Title: 110676232 (40S ribosomal protein S4), Aedes aegypti

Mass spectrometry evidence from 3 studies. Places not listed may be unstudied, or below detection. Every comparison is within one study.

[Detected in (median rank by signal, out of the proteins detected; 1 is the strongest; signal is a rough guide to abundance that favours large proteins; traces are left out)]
Aag-2 cells (Aedes aegypti with Chikungunya virus); #93 of 1300 (1 study)
Aag-2 cells; #99 of 1400 (1 study)
embryo (Aedes aegypti with Wolbachia pipientis); #85 of 1000 (1 study)
larva; #160 of 860 (1 study)
testis (Aedes aegypti with Wolbachia pipientis); #300 of 2400 (1 study)
adult female; #170 of 450 (1 study)

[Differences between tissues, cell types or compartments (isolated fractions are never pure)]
Aedes aegypti; early embryo vs testis: 2.1× higher (n=3)